# IMPDH2, Inosine-5-monophosphate dehydrogenase, Callithrix jacchus [U3BIW7]

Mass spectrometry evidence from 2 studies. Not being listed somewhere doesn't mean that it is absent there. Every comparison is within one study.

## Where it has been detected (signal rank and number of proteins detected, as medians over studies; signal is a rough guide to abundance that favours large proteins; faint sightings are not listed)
testicular peritubular cells [#1200 of 2200 (1 study)]
testis [#1700 of 2500 (1 study)]

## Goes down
immortalized marmoset testicular peritubular cells (iMKTPC) in culture; bleomycin (25 µg/ml, 24 h, analysed after 10 days) vs DMSO vehicle: 1.7x (n=4)